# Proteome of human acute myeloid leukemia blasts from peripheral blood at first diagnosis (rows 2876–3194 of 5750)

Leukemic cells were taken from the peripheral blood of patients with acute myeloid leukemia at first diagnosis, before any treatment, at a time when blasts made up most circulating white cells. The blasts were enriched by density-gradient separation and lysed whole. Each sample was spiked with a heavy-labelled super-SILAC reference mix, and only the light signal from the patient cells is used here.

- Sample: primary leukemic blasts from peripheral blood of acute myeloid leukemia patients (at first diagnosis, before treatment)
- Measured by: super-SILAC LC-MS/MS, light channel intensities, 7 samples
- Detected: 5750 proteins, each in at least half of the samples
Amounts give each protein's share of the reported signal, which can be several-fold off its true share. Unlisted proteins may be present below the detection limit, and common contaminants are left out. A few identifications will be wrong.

| gene name | accession | protein name | amount (ppm) | seen in |
| --- | --- | --- | --- | --- |
| SLK | Q9H2G2 | STE20-like serine/threonine-protein kinase | 18 | 7/7 |
| ACOT1 | Q86TX2 | Acyl-coenzyme A thioesterase 1 | 18 | 4/7 |
| TBCE | Q15813 | Tubulin-specific chaperone E | 18 | 7/7 |
| TRIR | Q9BQ61 | Telomerase RNA component interacting RNase | 18 | 7/7 |
| EPN1 | Q9Y6I3 | Epsin-1 | 18 | 7/7 |
| SAAL1 | Q96ER3 | Protein SAAL1 | 18 | 7/7 |
| ZMYND8 | Q9ULU4 | MYND-type zinc finger-containing chromatin reader ZMYND8 | 18 | 7/7 |
| MX2 | P20592 | Interferon-induced GTP-binding protein Mx2 | 18 | 6/7 |
| C8orf82 | Q6P1X6 | UPF0598 protein C8orf82 | 18 | 7/7 |
| COA3 | Q9Y2R0 | Cytochrome c oxidase assembly factor 3 homolog, mitochondrial | 18 | 7/7 |
| PRKAR2B | P31323 | cAMP-dependent protein kinase type II-beta regulatory subunit | 18 | 7/7 |
| IRAG2 | Q12912 | Inositol 1,4,5-triphosphate receptor associated 2 | 17 | 7/7 |
| SARDH | Q9UL12 | Sarcosine dehydrogenase, mitochondrial | 17 | 5/7 |
| TLE3 | Q04726 | Transducin-like enhancer protein 3 | 17 | 7/7 |
| SNAP29 | O95721 | Synaptosomal-associated protein 29 | 17 | 7/7 |
| TOMM7 | Q9P0U1 | Mitochondrial import receptor subunit TOM7 homolog | 17 | 7/7 |
| TMEM126A | Q9H061 | Transmembrane protein 126A | 17 | 7/7 |
| TFCP2 | Q12800 | Alpha-globin transcription factor CP2 | 17 | 7/7 |
| MRPL24 | Q96A35 | Large ribosomal subunit protein uL24m | 17 | 7/7 |
| SLFN11 | Q7Z7L1 | Schlafen family member 11 | 17 | 7/7 |
| CREBBP | Q92793 | CREB-binding protein | 17 | 7/7 |
| SDAD1 | Q9NVU7 | Protein SDA1 homolog | 17 | 7/7 |
| MCAT | Q8IVS2 | Malonyl-CoA-acyl carrier protein transacylase, mitochondrial | 17 | 7/7 |
| SLC4A1AP | Q9BWU0 | Kanadaptin | 17 | 7/7 |
| ALCAM | Q13740 | CD166 antigen | 17 | 7/7 |
| PPIL2 | Q13356 | RING-type E3 ubiquitin-protein ligase PPIL2 | 17 | 7/7 |
| MYL9 | P24844 | Myosin regulatory light polypeptide 9 | 17 | 4/7 |
| MRPL21 | Q7Z2W9 | Large ribosomal subunit protein bL21m | 17 | 7/7 |
| DGKZ | Q13574 | Diacylglycerol kinase zeta | 17 | 7/7 |
| APOO | Q9BUR5 | MICOS complex subunit MIC26 | 17 | 7/7 |
| AGO2 | Q9UKV8 | Protein argonaute-2 | 17 | 7/7 |
| MEMO1 | Q9Y316 | Protein MEMO1 | 17 | 6/7 |
| PPP1R18 | Q6NYC8 | Phostensin | 17 | 7/7 |
| PLEKHO2 | Q8TD55 | Pleckstrin homology domain-containing family O member 2 | 17 | 7/7 |
| CNOT7 | Q9UIV1 | CCR4-NOT transcription complex subunit 7 | 17 | 7/7 |
| CD38 | P28907 | ADP-ribosyl cyclase/cyclic ADP-ribose hydrolase 1 | 17 | 7/7 |
| TBC1D13 | Q9NVG8 | TBC1 domain family member 13 | 17 | 7/7 |
| VMP1 | Q96GC9 | Vacuole membrane protein 1 | 17 | 6/7 |
| TMEM11 | P17152 | Transmembrane protein 11, mitochondrial | 17 | 7/7 |
| ARHGAP9 | Q9BRR9 | Rho GTPase-activating protein 9 | 17 | 7/7 |
| GSTZ1 | O43708 | Maleylacetoacetate isomerase | 17 | 7/7 |
| PARN | O95453 | Poly(A)-specific ribonuclease PARN | 17 | 7/7 |
| FGR | P09769 | Tyrosine-protein kinase Fgr | 17 | 4/7 |
| NGDN | Q8NEJ9 | Neuroguidin | 17 | 7/7 |
| NOP16 | Q9Y3C1 | Nucleolar protein 16 | 17 | 7/7 |
| ZZEF1 | O43149 | Zinc finger ZZ-type and EF-hand domain-containing protein 1 | 17 | 7/7 |
| MIOS | Q9NXC5 | GATOR2 complex protein MIOS | 17 | 7/7 |
| HDHD3 | Q9BSH5 | Haloacid dehalogenase-like hydrolase domain-containing protein 3 | 17 | 7/7 |
| WDR11 | Q9BZH6 | WD repeat-containing protein 11 | 17 | 7/7 |
| TRMT1 | Q9NXH9 | tRNA (guanine(26)-N(2))-dimethyltransferase | 17 | 7/7 |
| NAPG | Q99747 | Gamma-soluble NSF attachment protein | 17 | 7/7 |
| NGLY1 | Q96IV0 | Peptide-N(4)-(N-acetyl-beta-glucosaminyl)asparagine amidase | 17 | 7/7 |
| NUBP1 | P53384 | Cytosolic Fe-S cluster assembly factor NUBP1 | 17 | 7/7 |
| LTF | P02788 | Lactotransferrin | 17 | 6/7 |
| GFM2 | Q969S9 | Ribosome-releasing factor 2, mitochondrial | 17 | 7/7 |
| DNAAF10 | Q96MX6 | Dynein axonemal assembly factor 10 | 17 | 7/7 |
| PHF3 | Q92576 | PHD finger protein 3 | 17 | 7/7 |
| ABRAXAS2 | Q15018 | BRISC complex subunit Abraxas 2 | 17 | 7/7 |
| BPTF | Q12830 | Nucleosome-remodeling factor subunit BPTF | 17 | 7/7 |
| EHMT1 | Q9H9B1 | Histone-lysine N-methyltransferase EHMT1 | 17 | 7/7 |
| NDC1 | Q9BTX1 | Nucleoporin NDC1 | 17 | 7/7 |
| TMED3 | Q9Y3Q3 | Transmembrane emp24 domain-containing protein 3 | 17 | 7/7 |
| NDUFAF4 | Q9P032 | NADH dehydrogenase [ubiquinone] 1 alpha subcomplex assembly factor 4 | 17 | 7/7 |
| SQSTM1 | Q13501 | Sequestosome-1 | 17 | 7/7 |
| ZNF830 | Q96NB3 | Zinc finger protein 830 | 17 | 7/7 |
| PTPN23 | Q9H3S7 | Tyrosine-protein phosphatase non-receptor type 23 | 17 | 7/7 |
| CMTR1 | Q8N1G2 | Cap-specific mRNA (nucleoside-2'-O-)-methyltransferase 1 | 17 | 7/7 |
| RPL36A | P83881 | Large ribosomal subunit protein eL42 | 17 | 6/7 |
| PBDC1 | Q9BVG4 | Protein PBDC1 | 17 | 7/7 |
| SAMD9 | Q5K651 | Sterile alpha motif domain-containing protein 9 | 17 | 7/7 |
| GAK | O14976 | Cyclin-G-associated kinase | 17 | 7/7 |
| RBM5 | P52756 | RNA-binding protein 5 | 17 | 7/7 |
| SNAPIN | O95295 | SNARE-associated protein Snapin | 17 | 7/7 |
| CCDC12 | Q8WUD4 | Coiled-coil domain-containing protein 12 | 17 | 7/7 |
| MPHOSPH8 | Q99549 | M-phase phosphoprotein 8 | 17 | 7/7 |
| USP19 | O94966 | Ubiquitin carboxyl-terminal hydrolase 19 | 17 | 7/7 |
| GIT1 | Q9Y2X7 | ARF GTPase-activating protein GIT1 | 16 | 7/7 |
| NCF4 | Q15080 | Neutrophil cytosol factor 4 | 16 | 7/7 |
| ARID2 | Q68CP9 | AT-rich interactive domain-containing protein 2 | 16 | 7/7 |
| SIPA1 | Q96FS4 | Signal-induced proliferation-associated protein 1 | 16 | 7/7 |
| DNAJC19 | Q96DA6 | Mitochondrial import inner membrane translocase subunit TIM14 | 16 | 7/7 |
| DDX10 | Q13206 | Probable ATP-dependent RNA helicase DDX10 | 16 | 7/7 |
| IRF2BP1 | Q8IU81 | Interferon regulatory factor 2-binding protein 1 | 16 | 7/7 |
| NIP7 | Q9Y221 | 60S ribosome subunit biogenesis protein NIP7 homolog | 16 | 7/7 |
| MGAT2 | Q10469 | Alpha-1,6-mannosyl-glycoprotein 2-beta-N-acetylglucosaminyltransferase | 16 | 7/7 |
| CIAPIN1 | Q6FI81 | Anamorsin | 16 | 7/7 |
| AKAP13 | Q12802 | A-kinase anchor protein 13 | 16 | 6/7 |
| GBF1 | Q92538 | Golgi-specific brefeldin A-resistance guanine nucleotide exchange factor 1 | 16 | 7/7 |
| CLCN7 | P51798 | H(+)/Cl(-) exchange transporter 7 | 16 | 7/7 |
| UBE2G2 | P60604 | Ubiquitin-conjugating enzyme E2 G2 | 16 | 7/7 |
| EIF2B2 | P49770 | Translation initiation factor eIF2B subunit beta | 16 | 7/7 |
| MRPS2 | Q9Y399 | Small ribosomal subunit protein uS2m | 16 | 7/7 |
| APIP | Q96GX9 | Methylthioribulose-1-phosphate dehydratase | 16 | 7/7 |
| OXA1L | Q15070 | Mitochondrial inner membrane protein OXA1L | 16 | 7/7 |
| GCLM | P48507 | Glutamate--cysteine ligase regulatory subunit | 16 | 7/7 |
| SSU72 | Q9NP77 | RNA polymerase II subunit A C-terminal domain phosphatase SSU72 | 16 | 7/7 |
| ADCK1 | Q86TW2 | AarF domain-containing protein kinase 1 | 16 | 6/7 |
| NEDD4 | P46934 | E3 ubiquitin-protein ligase NEDD4 | 16 | 7/7 |
| SETD1A | O15047 | Histone-lysine N-methyltransferase SETD1A | 16 | 7/7 |
| RDX | P35241 | Radixin | 16 | 7/7 |
| ARRB2 | P32121 | Beta-arrestin-2 | 16 | 7/7 |
| HMOX1 | P09601 | Heme oxygenase 1 | 16 | 4/7 |
| EVL | Q9UI08 | Ena/VASP-like protein | 16 | 7/7 |
| RBBP6 | Q7Z6E9 | E3 ubiquitin-protein ligase RBBP6 | 16 | 7/7 |
| FTO | Q9C0B1 | Alpha-ketoglutarate-dependent dioxygenase FTO | 16 | 7/7 |
| ANKHD1 | Q8IWZ3 | Ankyrin repeat and KH domain-containing protein 1 | 16 | 7/7 |
| GPD1L | Q8N335 | Glycerol-3-phosphate dehydrogenase 1-like protein | 16 | 7/7 |
| KDELR1 | P24390 | ER lumen protein-retaining receptor 1 | 16 | 7/7 |
| ALKBH5 | Q6P6C2 | RNA demethylase ALKBH5 | 16 | 7/7 |
| VPS45 | Q9NRW7 | Vacuolar protein sorting-associated protein 45 | 16 | 7/7 |
| ISY1 | Q9ULR0 | Pre-mRNA-splicing factor ISY1 homolog | 16 | 7/7 |
| INPPL1 | O15357 | Phosphatidylinositol 3,4,5-trisphosphate 5-phosphatase 2 | 16 | 7/7 |
| MTIF2 | P46199 | Translation initiation factor IF-2, mitochondrial | 16 | 7/7 |
| MPC1 | Q9Y5U8 | Mitochondrial pyruvate carrier 1 | 16 | 7/7 |
| BAG5 | Q9UL15 | BAG family molecular chaperone regulator 5 | 16 | 7/7 |
| LARP4B | Q92615 | La-related protein 4B | 16 | 7/7 |
| RASSF2 | P50749 | Ras association domain-containing protein 2 | 16 | 6/7 |
| MAN2A1 | Q16706 | Alpha-mannosidase 2 | 16 | 7/7 |
| RABL3 | Q5HYI8 | Rab-like protein 3 | 16 | 7/7 |
| CDK2AP1/CDK2AP2 | O14519 | Cyclin-dependent kinase 2-associated protein 1 | 16 | 7/7 |
| DOCK10 | Q96BY6 | Dedicator of cytokinesis protein 10 | 16 | 7/7 |
| MRPL58 | Q14197 | Large ribosomal subunit protein mL62 | 16 | 7/7 |
| EMC2 | Q15006 | ER membrane protein complex subunit 2 | 16 | 7/7 |
| RAB11FIP1 | Q6WKZ4 | Rab11 family-interacting protein 1 | 16 | 7/7 |
| RBX1 | P62877 | E3 ubiquitin-protein ligase RBX1 | 16 | 7/7 |
| SDR39U1 | Q9NRG7 | Epimerase family protein SDR39U1 | 16 | 7/7 |
| TIMP1 | P01033 | Metalloproteinase inhibitor 1 | 16 | 7/7 |
| CNOT2 | Q9NZN8 | CCR4-NOT transcription complex subunit 2 | 16 | 7/7 |
| PXK | Q7Z7A4 | PX domain-containing protein kinase-like protein | 16 | 7/7 |
| INTS7 | Q9NVH2 | Integrator complex subunit 7 | 16 | 7/7 |
| RAB3GAP1 | Q15042 | Rab3 GTPase-activating protein catalytic subunit | 16 | 7/7 |
| HACD4 | Q5VWC8 | Very-long-chain (3R)-3-hydroxyacyl-CoA dehydratase 4 | 16 | 7/7 |
| ZEB2 | O60315 | Zinc finger E-box-binding homeobox 2 | 16 | 7/7 |
| MRPL22 | Q9NWU5 | Large ribosomal subunit protein uL22m | 16 | 7/7 |
| CDK5 | Q00535 | Cyclin-dependent kinase 5 | 16 | 7/7 |
| GRIPAP1 | Q4V328 | GRIP1-associated protein 1 | 16 | 7/7 |
| MRPL43 | Q8N983 | Large ribosomal subunit protein mL43 | 16 | 7/7 |
| NUDT3 | O95989 | Diphosphoinositol polyphosphate phosphohydrolase 1 | 16 | 7/7 |
| TAF6 | P49848 | Transcription initiation factor TFIID subunit 6 | 16 | 7/7 |
| CHMP6 | Q96FZ7 | Charged multivesicular body protein 6 | 16 | 7/7 |
| NIF3L1 | Q9GZT8 | NIF3-like protein 1 | 16 | 7/7 |
| HPX | P02790 | Hemopexin | 16 | 6/7 |
| PTTG1IP | P53801 | Pituitary tumor-transforming gene 1 protein-interacting protein | 16 | 7/7 |
| PCYT2 | Q99447 | Ethanolamine-phosphate cytidylyltransferase | 16 | 6/7 |
| EML3 | Q32P44 | Echinoderm microtubule-associated protein-like 3 | 16 | 7/7 |
| LNPK | Q9C0E8 | Endoplasmic reticulum junction formation protein lunapark | 16 | 7/7 |
| LPCAT1 | Q8NF37 | Lysophosphatidylcholine acyltransferase 1 | 16 | 7/7 |
| WDR81 | Q562E7 | WD repeat-containing protein 81 | 16 | 7/7 |
| SHOC2 | Q9UQ13 | Leucine-rich repeat protein SHOC-2 | 16 | 7/7 |
| RAB34 | Q9BZG1 | Ras-related protein Rab-34 | 15 | 7/7 |
| CDK9 | P50750 | Cyclin-dependent kinase 9 | 15 | 7/7 |
| ZNF384 | Q8TF68 | Zinc finger protein 384 | 15 | 7/7 |
| ACAP2 | Q15057 | Arf-GAP with coiled-coil, ANK repeat and PH domain-containing protein 2 | 15 | 7/7 |
| TOE1 | Q96GM8 | Target of EGR1 protein 1 | 15 | 7/7 |
| DTX3L | Q8TDB6 | E3 ubiquitin-protein ligase DTX3L | 15 | 7/7 |
| ALMS1 | Q8TCU4 | Centrosome-associated protein ALMS1 | 15 | 7/7 |
| BTAF1 | O14981 | TATA-binding protein-associated factor 172 | 15 | 7/7 |
| ANKRD28 | O15084 | Serine/threonine-protein phosphatase 6 regulatory ankyrin repeat subunit A | 15 | 7/7 |
| PGP | A6NDG6 | Glycerol-3-phosphate phosphatase | 15 | 7/7 |
| BCL2 | P10415 | Apoptosis regulator Bcl-2 | 15 | 7/7 |
| PRTN3 | P24158 | Myeloblastin | 15 | 7/7 |
| SRC | P12931 | Proto-oncogene tyrosine-protein kinase Src | 15 | 7/7 |
| PPM1B | O75688 | Protein phosphatase 1B | 15 | 6/7 |
| FBXO30 | Q8TB52 | F-box only protein 30 | 15 | 6/7 |
| PFDN4 | Q9NQP4 | Prefoldin subunit 4 | 15 | 7/7 |
| MRPS5 | P82675 | Small ribosomal subunit protein uS5m | 15 | 7/7 |
| ARIH1 | Q9Y4X5 | E3 ubiquitin-protein ligase ARIH1 | 15 | 7/7 |
| PRCC | Q92733 | Proline-rich protein PRCC | 15 | 7/7 |
| LIMD2 | Q9BT23 | LIM domain-containing protein 2 | 15 | 7/7 |
| IDI1 | Q13907 | Isopentenyl-diphosphate Delta-isomerase 1 | 15 | 7/7 |
| NCOR2 | Q9Y618 | Nuclear receptor corepressor 2 | 15 | 6/7 |
| DCAF7 | P61962 | DDB1- and CUL4-associated factor 7 | 15 | 7/7 |
| ACOT7 | O00154 | Cytosolic acyl coenzyme A thioester hydrolase | 15 | 7/7 |
| POLR2D | O15514 | DNA-directed RNA polymerase II subunit RPB4 | 15 | 7/7 |
| AP1S2 | P56377 | AP-1 complex subunit sigma-2 | 15 | 7/7 |
| REXO2 | Q9Y3B8 | Oligoribonuclease, mitochondrial | 15 | 7/7 |
| CSNK1A1/CSNK1A1L | P48729 | Casein kinase I isoform alpha | 15 | 7/7 |
| SPAG9 | O60271 | C-Jun-amino-terminal kinase-interacting protein 4 | 15 | 7/7 |
| ERBIN | Q96RT1 | Erbin | 15 | 7/7 |
| POLR1E | Q9GZS1 | DNA-directed RNA polymerase I subunit RPA49 | 15 | 7/7 |
| HBS1L | Q9Y450 | HBS1-like protein | 15 | 7/7 |
| CALCOCO2 | Q13137 | Calcium-binding and coiled-coil domain-containing protein 2 | 15 | 7/7 |
| DMAP1 | Q9NPF5 | DNA methyltransferase 1-associated protein 1 | 15 | 7/7 |
| PHC3 | Q8NDX5 | Polyhomeotic-like protein 3 | 15 | 6/7 |
| EDC3 | Q96F86 | Enhancer of mRNA-decapping protein 3 | 15 | 7/7 |
| NCAPD2 | Q15021 | Condensin complex subunit 1 | 15 | 7/7 |
| CUL2 | Q13617 | Cullin-2 | 15 | 7/7 |
| RETREG3 | Q86VR2 | Reticulophagy regulator 3 | 15 | 7/7 |
| TRPV2 | Q9Y5S1 | Transient receptor potential cation channel subfamily V member 2 | 15 | 7/7 |
| EXOC3 | O60645 | Exocyst complex component 3 | 15 | 7/7 |
| IGHG2 | P01859 | Immunoglobulin heavy constant gamma 2 | 15 | 5/7 |
| ALDH3B1 | P43353 | Aldehyde dehydrogenase family 3 member B1 | 15 | 7/7 |
| SCYL2 | Q6P3W7 | SCY1-like protein 2 | 15 | 7/7 |
| ATP2C1 | P98194 | Calcium-transporting ATPase type 2C member 1 | 15 | 7/7 |
| ENSA | O43768 | Alpha-endosulfine | 15 | 6/7 |
| RGS18 | Q9NS28 | Regulator of G-protein signaling 18 | 15 | 6/7 |
| MARCHF5 | Q9NX47 | E3 ubiquitin-protein ligase MARCHF5 | 15 | 7/7 |
| DHX37 | Q8IY37 | Probable ATP-dependent RNA helicase DHX37 | 15 | 7/7 |
| NAAA | Q02083 | N-acylethanolamine-hydrolyzing acid amidase | 15 | 7/7 |
| DNAJC17 | Q9NVM6 | DnaJ homolog subfamily C member 17 | 15 | 7/7 |
| CBL | P22681 | E3 ubiquitin-protein ligase CBL | 15 | 7/7 |
| CLEC11A | Q9Y240 | C-type lectin domain family 11 member A | 15 | 7/7 |
| DPM3 | Q9P2X0 | Dolichol-phosphate mannosyltransferase subunit 3 | 15 | 7/7 |
| GPAA1 | O43292 | GPI-anchor transamidase component GPAA1 | 15 | 7/7 |
| LSM12 | Q3MHD2 | Protein LSM12 | 15 | 7/7 |
| COMMD10 | Q9Y6G5 | COMM domain-containing protein 10 | 15 | 7/7 |
| PLD4 | Q96BZ4 | 5'-3' exonuclease PLD4 | 15 | 7/7 |
| APOBEC3G | Q9HC16 | DNA dC->dU-editing enzyme APOBEC-3G | 15 | 7/7 |
| UBQLN2 | Q9UHD9 | Ubiquilin-2 | 15 | 7/7 |
| TAPBPL | Q9BX59 | Tapasin-related protein | 15 | 7/7 |
| THBS4 | P35443 | Thrombospondin-4 | 15 | 7/7 |
| HP | P00738 | Haptoglobin | 15 | 6/7 |
| RPGRIP1 | Q96KN7 | X-linked retinitis pigmentosa GTPase regulator-interacting protein 1 | 15 | 7/7 |
| TRABD | Q9H4I3 | TraB domain-containing protein | 15 | 7/7 |
| DRG2 | P55039 | Developmentally-regulated GTP-binding protein 2 | 15 | 7/7 |
| TMEM175 | Q9BSA9 | Endosomal/lysosomal proton channel TMEM175 | 15 | 7/7 |
| CTPS2 | Q9NRF8 | CTP synthase 2 | 15 | 7/7 |
| SUGP1 | Q8IWZ8 | SURP and G-patch domain-containing protein 1 | 15 | 7/7 |
| MBD2 | Q9UBB5 | Methyl-CpG-binding domain protein 2 | 15 | 7/7 |
| DUSP23 | Q9BVJ7 | Dual specificity protein phosphatase 23 | 15 | 7/7 |
| SPEN | Q96T58 | Msx2-interacting protein | 15 | 7/7 |
| RECQL5 | O94762 | ATP-dependent DNA helicase Q5 | 15 | 5/7 |
| POLR2I | P36954 | DNA-directed RNA polymerase II subunit RPB9 | 15 | 7/7 |
| ABCC1 | P33527 | Multidrug resistance-associated protein 1 | 15 | 7/7 |
| WASH3P/WASH2P/WASHC1 | C4AMC7 | Putative WAS protein family homolog 3 | 15 | 7/7 |
| RAB9A | P51151 | Ras-related protein Rab-9A | 15 | 7/7 |
| ARMC1 | Q9NVT9 | Armadillo repeat-containing protein 1 | 15 | 7/7 |
| PLGRKT | Q9HBL7 | Plasminogen receptor (KT) | 15 | 7/7 |
| MRPS16 | Q9Y3D3 | Small ribosomal subunit protein bS16m | 15 | 7/7 |
| NEK7 | Q8TDX7 | Serine/threonine-protein kinase Nek7 | 15 | 7/7 |
| PPP2R5C | Q13362 | Serine/threonine-protein phosphatase 2A 56 kDa regulatory subunit gamma isoform | 15 | 6/7 |
| PPP1R14B | Q96C90 | Protein phosphatase 1 regulatory subunit 14B | 15 | 6/7 |
| MTFR1L | Q9H019 | Mitochondrial fission regulator 1-like | 14 | 7/7 |
| ZFP91 | Q96JP5 | E3 ubiquitin-protein ligase ZFP91 | 14 | 7/7 |
| NOSIP | Q9Y314 | Nitric oxide synthase-interacting protein | 14 | 7/7 |
| MED1 | Q15648 | Mediator of RNA polymerase II transcription subunit 1 | 14 | 7/7 |
| GRN | P28799 | Progranulin | 14 | 7/7 |
| TRMT61A | Q96FX7 | tRNA (adenine(58)-N(1))-methyltransferase catalytic subunit TRMT61A | 14 | 7/7 |
| MYG1 | Q9HB07 | MYG1 exonuclease | 14 | 7/7 |
| INTS6 | Q9UL03 | Integrator complex subunit 6 | 14 | 7/7 |
| MICALL1 | Q8N3F8 | MICAL-like protein 1 | 14 | 7/7 |
| TBK1 | Q9UHD2 | Serine/threonine-protein kinase TBK1 | 14 | 7/7 |
| EPB42 | P16452 | Protein 4.2 | 14 | 5/7 |
| LSM1 | O15116 | U6 snRNA-associated Sm-like protein LSm1 | 14 | 7/7 |
| TTC27 | Q6P3X3 | Tetratricopeptide repeat protein 27 | 14 | 7/7 |
| TOP2A | P11388 | DNA topoisomerase 2-alpha | 14 | 7/7 |
| CST3 | P01034 | Cystatin-C | 14 | 7/7 |
| LGALS3 | P17931 | Galectin-3 | 14 | 7/7 |
| DOLPP1 | Q86YN1 | Dolichyldiphosphatase 1 | 14 | 7/7 |
| DERL1 | Q9BUN8 | Derlin-1 | 14 | 7/7 |
| FAM107B | Q9H098 | Protein FAM107B | 14 | 7/7 |
| NPTN | Q9Y639 | Neuroplastin | 14 | 7/7 |
| SEC24B | O95487 | Protein transport protein Sec24B | 14 | 7/7 |
| INTS5 | Q6P9B9 | Integrator complex subunit 5 | 14 | 7/7 |
| POLR2K | P53803 | DNA-directed RNA polymerases I, II, and III subunit RPABC4 | 14 | 7/7 |
| SMARCAD1 | Q9H4L7 | SWI/SNF-related matrix-associated actin-dependent regulator of chromatin subfamily A containing DEAD/H box 1 | 14 | 7/7 |
| SMARCD1 | Q96GM5 | SWI/SNF-related matrix-associated actin-dependent regulator of chromatin subfamily D member 1 | 14 | 7/7 |
| NUDT19 | A8MXV4 | Acyl-coenzyme A diphosphatase NUDT19 | 14 | 7/7 |
| RFX1 | P22670 | MHC class II regulatory factor RFX1 | 14 | 7/7 |
| DMAC2L | Q99766 | ATP synthase subunit s, mitochondrial | 14 | 7/7 |
| CDK13 | Q14004 | Cyclin-dependent kinase 13 | 14 | 7/7 |
| RUSF1 | Q96GQ5 | RUS family member 1 | 14 | 7/7 |
| MIA2 | Q96PC5 | Melanoma inhibitory activity protein 2 | 14 | 7/7 |
| FBP1 | P09467 | Fructose-1,6-bisphosphatase 1 | 14 | 7/7 |
| YIF1B | Q5BJH7 | Protein YIF1B | 14 | 7/7 |
| VPS33B | Q9H267 | Vacuolar protein sorting-associated protein 33B | 14 | 7/7 |
| GTF3C2 | Q8WUA4 | General transcription factor 3C polypeptide 2 | 14 | 7/7 |
| ZC3H13 | Q5T200 | Zinc finger CCCH domain-containing protein 13 | 14 | 7/7 |
| FHIP2A | Q5W0V3 | FHF complex subunit HOOK interacting protein 2A | 14 | 6/7 |
| TRIM23 | P36406 | E3 ubiquitin-protein ligase TRIM23 | 14 | 7/7 |
| NUDT16L1 | Q9BRJ7 | Tudor-interacting repair regulator protein | 14 | 7/7 |
| FIBP | O43427 | Acidic fibroblast growth factor intracellular-binding protein | 14 | 7/7 |
| MYO9B | Q13459 | Unconventional myosin-IXb | 14 | 7/7 |
| CTSW | P56202 | Cathepsin W | 14 | 6/7 |
| OAS3 | Q9Y6K5 | 2'-5'-oligoadenylate synthase 3 | 14 | 7/7 |
| STK24 | Q9Y6E0 | Serine/threonine-protein kinase 24 | 14 | 7/7 |
| CNOT10 | Q9H9A5 | CCR4-NOT transcription complex subunit 10 | 14 | 7/7 |
| RAP1A | P62834 | Ras-related protein Rap-1A | 14 | 6/7 |
| CWC22 | Q9HCG8 | Pre-mRNA-splicing factor CWC22 homolog | 14 | 7/7 |
| TACO1 | Q9BSH4 | Translational activator of cytochrome c oxidase 1 | 14 | 7/7 |
| APAF1 | O14727 | Apoptotic protease-activating factor 1 | 14 | 7/7 |
| HVCN1 | Q96D96 | Voltage-gated hydrogen channel 1 | 14 | 7/7 |
| ARHGEF18 | Q6ZSZ5 | Rho guanine nucleotide exchange factor 18 | 14 | 6/7 |
| PPP1R21 | Q6ZMI0 | Protein phosphatase 1 regulatory subunit 21 | 14 | 7/7 |
| DYNLT1 | P63172 | Dynein light chain Tctex-type 1 | 14 | 7/7 |
| ZC3HAV1L | Q96H79 | Zinc finger CCCH-type antiviral protein 1-like | 14 | 7/7 |
| STAU1 | O95793 | Double-stranded RNA-binding protein Staufen homolog 1 | 14 | 7/7 |
| PI4KA | P42356 | Phosphatidylinositol 4-kinase alpha | 14 | 7/7 |
| DAXX | Q9UER7 | Death domain-associated protein 6 | 14 | 7/7 |
| KAT7 | O95251 | Histone acetyltransferase KAT7 | 14 | 7/7 |
| HSPA4L | O95757 | Heat shock 70 kDa protein 4L | 14 | 7/7 |
| UBXN6 | Q9BZV1 | UBX domain-containing protein 6 | 14 | 7/7 |
| DNASE2 | O00115 | Deoxyribonuclease-2-alpha | 14 | 7/7 |
| AHSP | Q9NZD4 | Alpha-hemoglobin-stabilizing protein | 14 | 5/7 |
| ZMYM3 | Q14202 | Zinc finger MYM-type protein 3 | 14 | 7/7 |
| FBXO7 | Q9Y3I1 | F-box only protein 7 | 14 | 7/7 |
| UNC93B1 | Q9H1C4 | Protein unc-93 homolog B1 | 14 | 7/7 |
| MRPS10 | P82664 | Small ribosomal subunit protein uS10m | 14 | 7/7 |
| CD2AP | Q9Y5K6 | CD2-associated protein | 14 | 7/7 |
| POLD3 | Q15054 | DNA polymerase delta subunit 3 | 14 | 7/7 |
| MRPL23 | Q16540 | Large ribosomal subunit protein uL23m | 14 | 7/7 |
| STK11IP | Q8N1F8 | Serine/threonine-protein kinase 11-interacting protein | 14 | 7/7 |
| RRAGA | Q7L523 | Ras-related GTP-binding protein A | 14 | 7/7 |
| SCO1 | O75880 | Protein SCO1 homolog, mitochondrial | 14 | 7/7 |
| NPEPL1 | Q8NDH3 | Probable aminopeptidase NPEPL1 | 14 | 7/7 |
| NELFE | P18615 | Negative elongation factor E | 14 | 7/7 |
| SBF1 | O95248 | Myotubularin-related protein 5 | 14 | 7/7 |
| MED12 | Q93074 | Mediator of RNA polymerase II transcription subunit 12 | 14 | 7/7 |
| TMCO1 | Q9UM00 | Calcium load-activated calcium channel | 14 | 7/7 |
| SLC1A5 | Q15758 | Neutral amino acid transporter B(0) | 14 | 7/7 |
| DOCK5 | Q9H7D0 | Dedicator of cytokinesis protein 5 | 14 | 7/7 |
| LUC7L | Q9NQ29 | Putative RNA-binding protein Luc7-like 1 | 14 | 7/7 |
| COQ6 | Q9Y2Z9 | Ubiquinone biosynthesis monooxygenase COQ6, mitochondrial | 14 | 7/7 |
| TRIM33 | Q9UPN9 | E3 ubiquitin-protein ligase TRIM33 | 14 | 7/7 |
| SNX12 | Q9UMY4 | Sorting nexin-12 | 14 | 7/7 |
| NEMF | O60524 | Ribosome quality control complex subunit NEMF | 14 | 7/7 |
| CD99 | P14209 | CD99 antigen | 14 | 7/7 |
| MT-ND4 | P03905 | NADH-ubiquinone oxidoreductase chain 4 | 13 | 7/7 |
| TMEM209 | Q96SK2 | Transmembrane protein 209 | 13 | 7/7 |